**Equus caballus CLTB Clathrin light chain**

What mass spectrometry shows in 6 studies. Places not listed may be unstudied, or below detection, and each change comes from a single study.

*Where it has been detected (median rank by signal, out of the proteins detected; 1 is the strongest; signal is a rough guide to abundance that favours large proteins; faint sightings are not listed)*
superficial digital flexor tendon	no. 480 of 4600 (1 study)
deep digital flexor tendon	no. 550 of 3900 (1 study)
common digital extensor tendon	no. 570 of 3800 (1 study)
right ventricle	no. 1100 of 4600 (1 study)
right atrium	no. 1200 of 3900 (2 studies)
left atrium	no. 1100 of 3100 (3 studies, 630 to 1400)
left ventricle	no. 1200 of 3600 (2 studies, 980 to 1400)
articular cartilage	no. 1400 of 3000 (1 study)
myofibroblasts	no. 1400 of 3200 (1 study)